MGAL_10B022994 (Ubiquinol-cytochrome c reductase core subunit 2) in Mytilus galloprovincialis

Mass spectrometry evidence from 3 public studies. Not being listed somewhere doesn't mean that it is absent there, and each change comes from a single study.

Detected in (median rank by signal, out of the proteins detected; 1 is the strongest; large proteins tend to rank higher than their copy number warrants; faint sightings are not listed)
oocytes  rank 53 of 2700 (1 study)
gill  rank 230 of 3600 (1 study)
hemocytes  rank 440 of 1100 (1 study)